## mRpL21 (Mitochondrial ribosomal protein L21, isoform A) in Drosophila melanogaster [Q9VVX4]

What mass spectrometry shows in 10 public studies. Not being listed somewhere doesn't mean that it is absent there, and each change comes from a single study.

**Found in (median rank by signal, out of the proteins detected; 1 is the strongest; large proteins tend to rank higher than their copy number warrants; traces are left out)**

* flight muscle: no. 1200 of 2200 (1 study)
* testis: no. 2500 of 5700 (1 study)
* larva: no. 2400 of 5100 (2 studies, 1700 to 3100)
* prepupa: no. 3000 of 6900 (1 study)
* head: no. 3500 of 5300 (3 studies, 2700 to 4200)

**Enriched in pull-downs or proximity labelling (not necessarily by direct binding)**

* anti-GFP pull-downs from ovaries of transgenic Drosophila melanogaster flies; Hrp48-GFP pull-down vs GFP alone: quantified only in Hrp48 (n=3)
* anti-GFP pull-downs from ovaries of transgenic Drosophila melanogaster flies; Vasa-GFP pull-down vs GFP alone: quantified only in Vasa (n=3)
* oligo-dT polyA+ RNA pull-downs from Drosophila S2 cells; UV crosslinked vs non-crosslinked: 3.3× (n=3)

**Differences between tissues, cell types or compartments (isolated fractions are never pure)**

* Drosophila melanogaster; jump muscle vs flight muscle: 2.7× lower (n=2)